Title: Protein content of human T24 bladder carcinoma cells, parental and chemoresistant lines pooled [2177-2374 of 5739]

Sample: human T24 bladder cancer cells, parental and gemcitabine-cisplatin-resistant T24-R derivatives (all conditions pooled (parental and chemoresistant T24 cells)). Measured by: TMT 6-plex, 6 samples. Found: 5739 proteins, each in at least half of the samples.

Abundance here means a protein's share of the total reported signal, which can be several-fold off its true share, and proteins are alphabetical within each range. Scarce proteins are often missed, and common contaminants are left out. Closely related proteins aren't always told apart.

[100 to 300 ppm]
A0A096LPI6 Utp12 domain-containing protein
A0A140VJP2 Methionine adenosyltransferase 2 subunit beta
A0A140VK05 Testicular secretory protein Li 5
A8K0J3 cDNA FLJ76732, highly similar to Homo sapiens TAO kinase 3 (TAOK3), mRNA
A8K5D5 cDNA FLJ76832, highly similar to Homo sapiens mitochondrial ribosomal protein L19 (MRPL19), mRNA
A8KAH1 Phosphatidylserine synthase
A8KAM9 Peptidyl-prolyl cis-trans isomerase E
AAK1 AP2-associated protein kinase 1 [A0A096LP25]
AAMP Angio-associated migratory cell protein [C9JG97]
ABHD10 Palmitoyl-protein thioesterase ABHD10, mitochondrial [Q9NUJ1]
ABR Active breakpoint cluster region-related protein [Q12979]
ADAM9 Disintegrin and metalloproteinase domain-containing protein 9 [A0A7I2YQ97]
AGK Acylglycerol kinase, mitochondrial [E9PC15]
ANP32E Acidic leucine-rich nuclear phosphoprotein 32 family member E [Q9BTT0]
APOA1BP NAD(P)H-hydrate epimerase [B4DP80]
ARF6 ADP-ribosylation factor 6 [P62330]
ARMCX3 Armadillo repeat containing, X-linked 3, isoform CRA_a [A0A024RCF9]
ARMT1 Damage-control phosphatase ARMT1 [Q9H993]
ASH2L Set1/Ash2 histone methyltransferase complex subunit ASH2 [Q9UBL3]
ATAD3B ATPase family AAA domain-containing protein 3B [Q5T9A4]
ATG4B Cysteine protease ATG4B [Q9Y4P1]
B3KUJ5 Histone deacetylase
B4DG30 cDNA FLJ58802, highly similar to Muskelin
B4DKS0 Monocarboxylate transporter 1
B4DL07 cDNA FLJ53353, highly similar to ATP-binding cassette sub-family D member 3
B4DQ37 Sorting nexin-17
B7Z341 Protein NDRG3
B7Z4Q0 cDNA FLJ55728, highly similar to ADP-ribosylation factor GTPase-activating protein 3
B7Z5B0 cDNA FLJ51936, highly similar to Nef-associated factor 1
BANF1 Barrier to autointegration factor 1, isoform CRA_a [A0A024R5H0]
BECN1 Beclin-1 [A0A024R1X5]
BIN3 Bridging integrator 3 [Q9NQY0]
BRD4 Bromodomain-containing protein 4 [O60885]
C17orf75 Protein Njmu-R1 [Q9HAS0]
C9orf32 Chromosome 9 open reading frame 32, isoform CRA_a [A0A024R8E4]
CALU Calumenin [O43852]
CAMK2G Calcium/calmodulin-dependent protein kinase [Q5SWX3]
CANT1 Calcium activated nucleotidase 1, isoform CRA_b [A0A024R8U8]
CBX1 Chromobox protein homolog 1 [P83916]
CD47 Leukocyte surface antigen CD47 [Q08722]
CDC40 Pre-mRNA-processing factor 17 [O60508]
CELF1 CUGBP Elav-like family member 1 [Q92879]
CEP131 Centrosomal protein of 131 kDa [Q9UPN4]
CHLSN Protein cholesin [Q9BRJ6]
CHMP5 Charged multivesicular body protein 5 [Q9NZZ3]
CLPTM1 Putative lipid scramblase CLPTM1 [O96005]
COX15 Heme A synthase COX15 [Q7KZN9]
CPSF3 Cleavage and polyadenylation specificity factor subunit 3 [Q9UKF6]
CSNK2A2 Casein kinase II subunit alpha' [P19784]
CSTF1 Cleavage stimulation factor subunit 1 [Q05048]
CTDP1 RNA polymerase II subunit A C-terminal domain phosphatase [A0A0J9YWB6]
CWC15 Spliceosome-associated protein CWC15 homolog [Q9P013]
DCTD Deoxycytidylate deaminase [P32321]
DCTPP1 dCTP pyrophosphatase 1 [Q9H773]
DCUN1D1 DCN1-like protein [C9JVE2]
DCUN1D5 DCN1-like protein [A0A024R3A2]
DDX51 ATP-dependent RNA helicase DDX51 [F1T0L5]
DIMT1 Dimethyladenosine transferase [Q9UNQ2]
DKFZp686P18130 Ferrochelatase [Q7KZA3]
DKFZp779P1227 MICOS complex subunit [Q68DW4]
DOHH Deoxyhypusine hydroxylase [Q9BU89]
DPY19L1 Probable C-mannosyltransferase DPY19L1 [A0A1B0GW05]
DYNC1I2 Cytoplasmic dynein 1 intermediate chain 2 [Q13409]
EBNA1BP2 Probable rRNA-processing protein EBP2 [Q99848]
ECHDC1 Ethylmalonyl-CoA decarboxylase [Q9NTX5]
ECT2 Protein ECT2 [Q9H8V3]
EDF1 Endothelial differentiation-related factor 1 [O60869]
EEF1A1 Elongation factor 1-alpha [A0A7I2V5N4]
ENG Endoglin [P17813]
EPHX1 Epoxide hydrolase [R4SBI6]
EPS15L1 Epidermal growth factor receptor substrate 15-like 1 [M0R165]
ETNK1 Ethanolamine kinase 1 [H0YH69]
F8W031 DUF3456 domain-containing protein
FLJ22555 Uncharacterized protein [A0A024R3U8]
FNBP4 Formin binding protein 4, isoform CRA_d [D3DQS4]
FTH1 Ferritin [G3V1D1]
GALK1 Galactokinase [P51570]
GGA2 ADP-ribosylation factor-binding protein GGA2 [Q9UJY4]
GNAS Guanine nucleotide-binding protein G(s) subunit alpha isoforms short [Q5JWE9]
GPX1 Glutathione peroxidase 1 [P07203]
GSTT2 Glutathione transferase [G9J6Q6]
GTF3C3 General transcription factor 3C polypeptide 3 [Q9Y5Q9]
GTF3C5 General transcription factor 3C polypeptide 5 [Q5T7U1]
H2AC21 Histone H2A type 2-B [Q8IUE6]
H2AZ2 Histone H2A.V [Q71UI9]
HEBP2 HEBP2 protein [Q05DB4]
HPS6 BLOC-2 complex member HPS6 [Q86YV9]
HSPA2 Heat shock-related 70 kDa protein 2 [P54652]
IFI35 Interferon-induced 35 kDa protein [P80217]
IRF2BP2 Interferon regulatory factor 2-binding protein 2 [Q7Z5L9]
ISOC1 Isochorismatase domain-containing protein 1 [Q96CN7]
KPNA3 Importin subunit alpha-4 [O00505]
KPNA4 Importin subunit alpha-3 [O00629]
LACTB Serine beta-lactamase-like protein LACTB, mitochondrial [P83111]
LDLR Low density lipoprotein receptor [Q9UH51]
LMF2 Lipase maturation factor 2 [Q9BU23]
LPIN3 Phosphatidate phosphatase LPIN3 [Q9BQK8]
LSM14A Protein LSM14 homolog A [Q8ND56]
LSM14B Protein LSM14 homolog B [Q9BX40]
LYPLA2 Palmitoyl-protein hydrolase [A0A140VJC9]
MAP2K2 Dual specificity mitogen-activated protein kinase kinase 2 [P36507]
MAP7D1 Arginine/proline rich coiled-coil 1, isoform CRA_b [D3DPS3]
MAPRE2 Microtubule-associated protein RP/EB family member 2 [Q15555]
MIA3 Transport and Golgi organization protein 1 homolog [Q5JRA6]
MON2 Protein MON2 homolog [B7ZM73]
MRI1 Methylthioribose-1-phosphate isomerase [Q9BV20]
MRPL24 Large ribosomal subunit protein uL24m [Q96A35]
MRPL37 Large ribosomal subunit protein mL37 [Q9BZE1]
MRPL38 Large ribosomal subunit protein mL38 [Q96DV4]
MRPL41 Large ribosomal subunit protein mL41 [Q8IXM3]
MRPL49 Large ribosomal subunit protein mL49 [Q13405]
MRRF Mitochondrial ribosome recycling factor, isoform CRA_a [A0A024R850]
MT1E Metallothionein-1E [P04732]
MTPAP Poly(A) RNA polymerase, mitochondrial [Q9NVV4]
N-PAC Putative oxidoreductase GLYR1 [D3DUE6]
NDUFA10 NADH dehydrogenase [ubiquinone] 1 alpha subcomplex subunit 10, mitochondrial [O95299]
NDUFA8 NADH dehydrogenase [ubiquinone] 1 alpha subcomplex subunit 8 [P51970]
NDUFV2 NADH dehydrogenase [ubiquinone] flavoprotein 2, mitochondrial [Q6IPW4]
NFU1 NFU1 iron-sulfur cluster scaffold homolog, mitochondrial [Q9UMS0]
NMD3 60S ribosomal export protein NMD3 [Q96D46]
OSBPL3 Oxysterol-binding protein-related protein 3 [Q9H4L5]
PAK1IP1 p21-activated protein kinase-interacting protein 1 [Q9NWT1]
PALS2 Protein PALS2 [Q9NZW5]
PARG Poly(ADP-ribose) glycohydrolase [Q86W56]
PATL1 Protein PAT1 homolog 1 [Q86TB9]
PAXX Protein PAXX [Q9BUH6]
PCNP PEST proteolytic signal-containing nuclear protein [Q8WW12]
PDLIM5 PDZ and LIM domain protein 5 [Q96HC4]
PEDS1-UBE2V1 HCG2044781 [I3L0A0]
PGP Glycerol-3-phosphate phosphatase [A6NDG6]
PPFIA1 Liprin-alpha-1 [Q13136]
PREPL Prolyl endopeptidase-like [Q4J6C6]
PRPF38B Pre-mRNA-splicing factor 38B [Q5VTL8]
PSMD10 26S proteasome non-ATPase regulatory subunit 10 [B1AJY5]
PSMF1 Proteasome inhibitor PI31 subunit [Q5QPM7]
PWP2 Periodic tryptophan protein 2 homolog [Q15269]
Q53FP3 Cysteine desulfurase, mitochondrial
Q59H39 Signal transducer and activator of transcription
Q5GJ64 DNA mismatch repair protein MLH1
Q5U086 Serine/threonine-protein phosphatase
Q8WYJ5 Protein kinase C inhibitor-2
RAB2 RAB2, member RAS oncogene family, isoform CRA_a [A0A024R7V6]
RAB9A RAB9A, member RAS oncogene family, isoform CRA_a [A0A024RBV5]
RAD18 RING-type E3 ubiquitin transferase [A0A024R2I7]
RASAL2 Ras GTPase-activating protein nGAP [Q9UJF2]
RAVER1 Ribonucleoprotein PTB-binding 1 [A0A087WZ13]
RCC1L RCC1-like G exchanging factor-like protein [Q96I51]
RCN2 Reticulocalbin-2 [Q14257]
RDH11 Retinol dehydrogenase 11 isoform 1 [A0A0S2Z583]
RNASEH2B Ribonuclease H2 subunit B [Q5TBB1]
RNF214 RING finger protein 214 [Q8ND24]
RP2 Protein XRP2 [O75695]
RRAGC Ras-related GTP-binding protein C [Q9HB90]
RRBP1 p180/ribosome receptor [A7BI36]
RRS1 Ribosome biogenesis regulatory protein homolog [Q15050]
RSF1 Remodeling and spacing factor 1 [Q96T23]
S100A10 Protein S100-A10 [D3DV26]
SACS Sacsin [Q9NZJ4]
SAP30BP SAP30 binding protein, isoform CRA_a [A0A024R8R0]
SDHB Succinate dehydrogenase [ubiquinone] iron-sulfur subunit, mitochondrial [P21912]
SEC62 Translocation protein SEC62 [Q99442]
SEH1L Nucleoporin SEH1 [Q96EE3]
SEPT8 Septin [B7ZVZ1]
SETD3 Protein-histidine N-methyltransferase [A0A024R6K3]
SHC1 SHC-transforming protein 1 [P29353]
SKA1 SKA complex subunit 1 [Q96BD8]
SLC16A3 Monocarboxylate transporter 4 [J3QQV2]
SLC7A5 Large neutral amino acids transporter small subunit 1 [Q01650]
SMARCAD1 SWI/SNF-related matrix-associated actin-dependent regulator of chromatin subfamily A containing DEAD/H box 1 [Q9H4L7]
SMG1 Serine/threonine-protein kinase SMG1 [Q96Q15]
SNRPG Small nuclear ribonucleoprotein G [P62308]
SOGA SOGA [F2FB34]
SPECC1 Cytospin-B [A0A7I2YQJ3]
SRC Proto-oncogene tyrosine-protein kinase Src [P12931]
SRP9 Signal recognition particle 9 kDa protein [P49458]
SSR4 Translocon-associated protein subunit delta [P51571]
STAMBP STAM-binding protein [A0A804HHU9]
STAT6 Signal transducer and activator of transcription [A0A1W2PNW1]
STX12 Syntaxin-12 [Q86Y82]
TAOK1 TAO kinase 1, isoform CRA_a [A0A024QZ70]
TASOR Protein TASOR [Q9UK61]
TBC1D4 TBC1 domain family member 4 [O60343]
TMA16 Translation machinery-associated protein 16 [H0Y9X1]
TOR1AIP2 Torsin-1A-interacting protein 2 [Q8NFQ8]
TPM4 Tropomyosin alpha-4 chain [P67936]
TRIM21 E3 ubiquitin-protein ligase TRIM21 [P19474]
TUBB2C Tubulin beta chain [Q8IZ29]
TUBG1 Tubulin gamma-1 chain [P23258]
TXNDC9 Thioredoxin domain-containing protein 9 [O14530]
UBE2S Ubiquitin-conjugating enzyme E2 S [Q16763]
UBLCP1 Ubiquitin-like domain-containing CTD phosphatase 1 [Q8WVY7]
USP36 Ubiquitin carboxyl-terminal hydrolase 36 [Q9P275]
VPS28 Vacuolar protein sorting-associated protein 28 homolog [Q9UK41]
VWA8 von Willebrand factor A domain-containing protein 8 [A3KMH1]
WDR26 WD repeat-containing protein 26 [A0A499FIZ0]
XPNPEP1 Xaa-Pro aminopeptidase 1 [Q9NQW7]
ZMYND8 Protein kinase C-binding protein 1 [A0A087WYS3]
ZZEF1 Zinc finger ZZ-type and EF-hand domain-containing protein 1 [O43149]